Pseudomonas aeruginosa icmP (Insulin-cleaving metalloproteinase outer membrane protein)

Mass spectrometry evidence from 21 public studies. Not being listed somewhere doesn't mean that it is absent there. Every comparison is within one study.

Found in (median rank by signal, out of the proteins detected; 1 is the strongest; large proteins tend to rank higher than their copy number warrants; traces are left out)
  cultured cells | no. 130 of 2700 (14 studies, middle half 98 to 230)
  intracellular in epithelial cells (Pseudomonas aeruginosa with Homo sapiens) | no. 160 of 4200 (1 study)
  cultured cells (Pseudomonas aeruginosa with Pseudomonas phage phiKZ) | no. 310 of 3000 (2 studies, 150 to 470)
  cultured cells (Pseudomonas aeruginosa with Pseudomonas phage WCHPA-P1) | no. 760 of 3400 (1 study)
  pellicle biofilm | no. 570 of 1800 (1 study)

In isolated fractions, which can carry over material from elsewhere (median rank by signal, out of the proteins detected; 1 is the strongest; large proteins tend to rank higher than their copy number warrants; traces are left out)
  cultured cells, membranes | no. 19 of 430 (1 study)
  cultured cells, culture medium | no. 80 of 520 (2 studies, 28 to 130)
  cultured cells, polyphosphate granule-enriched pellet | no. 110 of 720 (1 study)
  cultured cells, extracellular vesicles | no. 240 of 1500 (2 studies, 91 to 390)
  cultured cells, soluble fraction | no. 650 of 2200 (1 study)

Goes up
  Pseudomonas aeruginosa clinical isolate LESB58 grown in cation-adjusted Mueller-Hinton broth | carbenicillin (4 h) vs untreated 4 h control | 1.7-fold (n=4)
  Pseudomonas aeruginosa cultured in LB medium to early stationary phase | oxaborole-resistant mutant 11 vs wild type | 1.6-fold (n=4)

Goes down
  Pseudomonas aeruginosa PAO1 cells | 10 µM D3 vs DMSO | 1.7-fold (n=4)